Ptp4a1 (Protein tyrosine phosphatase type IVA 1) in Rattus norvegicus

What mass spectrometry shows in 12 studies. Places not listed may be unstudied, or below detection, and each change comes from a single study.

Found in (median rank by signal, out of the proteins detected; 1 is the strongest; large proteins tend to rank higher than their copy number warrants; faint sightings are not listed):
glomerulus	rank 2200 of 6200 (1 study)
hippocampus	rank 3100 of 8500 (2 studies, 2700 to 3500)
RCS cells	rank 2000 of 3400 (1 study)
kidney	rank 2600 of 5300 (2 studies, 1700 to 3400)
bone marrow mesenchymal stromal cells	rank 3300 of 7300 (1 study)
kidney tubules	rank 3000 of 5900 (1 study)
cerebral cortex	rank 2700 of 3900 (1 study)
trigeminal ganglion	rank 3200 of 4800 (1 study)
NR8383 cells	rank 3500 of 6000 (1 study)
INS-1E cells	rank 6700 of 10000 (1 study)

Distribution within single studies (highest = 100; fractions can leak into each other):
fractions of INS-1E cells: nucleus 100, membranes 50, whole 25, cytoplasm 4

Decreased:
rat INS-1E insulinoma cells | thapsigargin 200 nM (16 h) vs untreated | 1.4-fold (n=2)
rat INS-1E insulinoma cells | thapsigargin 200 nM (24 h) vs untreated | 1.4-fold (n=2)

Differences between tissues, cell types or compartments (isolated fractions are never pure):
Rattus norvegicus INS-1E cells | nucleus vs total lysate | 3.7-fold higher (n=3)